**TGGT1_242570 (Uncharacterized protein) in Toxoplasma gondii**

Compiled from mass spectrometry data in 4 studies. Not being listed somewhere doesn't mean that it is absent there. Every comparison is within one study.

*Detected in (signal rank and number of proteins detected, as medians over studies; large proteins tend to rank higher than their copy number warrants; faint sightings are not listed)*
- tachyzoites — #1500 of 4800 (2 studies, 1100 to 1900)
- cultured cells — #1600 of 2600 (1 study)

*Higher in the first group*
- Toxoplasma gondii tachyzoites (RH dKU80 background) complemented with TgPRO, grown in human fibroblasts and isolated; 1% oxygen vs 21% oxygen, in parasites with wild-type TgPRO: 1.5x (n=3)